Title: Limbic system associated membrane protein (LSAMP) in Macaca fascicularis [A0A2K5WIC4]

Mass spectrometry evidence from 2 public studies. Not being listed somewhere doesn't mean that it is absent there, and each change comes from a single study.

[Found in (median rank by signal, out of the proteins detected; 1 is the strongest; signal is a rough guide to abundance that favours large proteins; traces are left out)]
• cerebral cortex | no. 280 of 5300 (1 study)
• spinal cord | no. 520 of 5200 (1 study)

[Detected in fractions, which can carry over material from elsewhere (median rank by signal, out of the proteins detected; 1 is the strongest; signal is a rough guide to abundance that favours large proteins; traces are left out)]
• cerebral cortex, synaptosomes | no. 320 of 7900 (1 study)